# Homo sapiens H0YIV9 – Glutamyl-tRNA(Gln) amidotransferase subunit C, mitochondrial

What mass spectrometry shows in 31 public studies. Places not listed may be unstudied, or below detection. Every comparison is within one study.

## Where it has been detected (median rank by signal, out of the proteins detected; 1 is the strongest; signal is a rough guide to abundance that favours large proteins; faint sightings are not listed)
EBC-1 cells; rank 460 of 7100 (1 study)
MD55A3 cells; rank 1500 of 7700 (1 study)
SET-2 cells; rank 1600 of 5900 (1 study)
SD-1 cells; rank 1500 of 5700 (1 study)
EOL-1 cells; rank 1800 of 5900 (1 study)
OCI-AML3 cells; rank 1800 of 6000 (1 study)
OCI-AML5 cells; rank 1800 of 5900 (1 study)
KG-1a cells; rank 1800 of 6000 (1 study)
premotor cortex; rank 1500 of 3700 (1 study)
MOLM-13 cells; rank 1900 of 5800 (1 study)
NB4 cells; rank 1900 of 6000 (1 study)
MM6 cells; rank 1900 of 5900 (1 study)
SIG-M5 cells; rank 1900 of 5800 (1 study)
HEL92.1.7 cells; rank 1900 of 5800 (1 study)
PLB-985 cells; rank 2000 of 5900 (1 study)
Kasumi-1 cells; rank 2100 of 5900 (1 study)
UT-7 cells; rank 2100 of 5900 (1 study)
ML-2 cells; rank 2100 of 5800 (1 study)
acute myeloid leukemia cells; rank 1800 of 4300 (1 study)
Mono-Mac-6 cells; rank 2100 of 6000 (1 study)
RS4;11 cells; rank 2100 of 5800 (1 study)
OCI-AML2 cells; rank 2200 of 6100 (1 study)
PL-21 cells; rank 2100 of 5700 (1 study)
colon mucosa; rank 1600 of 3300 (1 study)
KG-1 cells; rank 2300 of 6000 (1 study)
ME-1 cells; rank 2200 of 5800 (1 study)
proximal tubular epithelial cells; rank 2400 of 6400 (1 study)
SKM-1 cells; rank 2400 of 6000 (1 study)
Ramos cells; rank 2700 of 6800 (1 study)
iPSC-derived cardiomyocytes; rank 3400 of 11000 (1 study)
SW1463 cells; rank 3100 of 8600 (1 study)
U-937 cells; rank 2900 of 5800 (1 study)
temporal artery; rank 2500 of 4200 (1 study)
colorectal adenoma; rank 2800 of 5200 (2 studies, 2100 to 3400)
HCT116 cells; rank 3400 of 7200 (3 studies, 2800 to 5000)
BT-20 cells; rank 3700 of 8100 (1 study)
MIA PaCa-2 cells; rank 4000 of 8600 (1 study)
enteroids; rank 3500 of 6300 (1 study)
PSN1 cells; rank 4200 of 8900 (1 study)
RC-K8 cells; rank 4000 of 7800 (1 study)
T-ALL cells; rank 4000 of 7500 (1 study)
breast; rank 4000 of 7300 (1 study)
T2 cells; rank 3200 of 4700 (1 study)
SH-SY5Y cells; rank 4400 of 7900 (2 studies, 3500 to 5300)
IMR-90 cells; rank 5000 of 8800 (1 study)
HT-1080 cells; rank 5200 of 8900 (1 study)
prefrontal cortex; rank 5300 of 8500 (1 study)
Mast97 cells; rank 5500 of 8700 (1 study)
MAST109 cells; rank 5600 of 8700 (1 study)
HMC3 cells; rank 5600 of 8200 (1 study)
MCF7 cells; rank 5900 of 8600 (1 study)
KCNR cells; rank 6000 of 8700 (1 study)

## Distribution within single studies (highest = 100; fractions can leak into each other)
SET-2 cells 100, SD-1 cells 98, HL-60 cells 82, OCI-AML3 cells 78, down to U-937 cells 34

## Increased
surgically resected breast tissue from patients with triple-negative breast cancer; triple-negative breast tumor vs matched adjacent non-tumor tissue: 1.5× (n=9)
human iPSC-derived cardiomyocytes; day 60 vs day 5 of maturation, wild type: 9.1× (n=3)

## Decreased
monocyte-derived myeloid cells from healthy human blood donors vs monocytes from healthy human blood donors; M2 macrophages vs monocytes: 3.5× (n=3)